== Leucine rich repeat containing 45 (Lrrc45) in Rattus norvegicus [A0A0G2K878] ==

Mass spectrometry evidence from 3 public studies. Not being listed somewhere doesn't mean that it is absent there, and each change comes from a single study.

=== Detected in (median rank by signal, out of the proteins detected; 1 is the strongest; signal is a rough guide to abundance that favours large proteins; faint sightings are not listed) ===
cerebellum molecular layer  #1200 of 5100 (1 study)
INS-1E cells  #3000 of 10000 (1 study)
cerebellar white matter  #2300 of 4900 (1 study)
heart primordium  #3300 of 7200 (1 study)
primitive heart tube  #4000 of 7100 (1 study)

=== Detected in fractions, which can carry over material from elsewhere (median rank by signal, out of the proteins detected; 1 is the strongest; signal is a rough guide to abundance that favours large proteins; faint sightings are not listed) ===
INS-1E cells, cytoplasm  #1800 of 6800 (1 study)
INS-1E cells, nucleus  #2700 of 9300 (1 study)

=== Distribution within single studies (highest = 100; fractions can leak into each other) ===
fractions of INS-1E cells: cytoplasm 100, nucleus 58, whole 51, membranes 9

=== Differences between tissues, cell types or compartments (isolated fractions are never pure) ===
cytoplasm vs total lysate [Rattus norvegicus INS-1E cells]: 1.5x higher (n=3)
membrane fraction vs total lysate [Rattus norvegicus INS-1E cells]: 5.6x lower (n=3)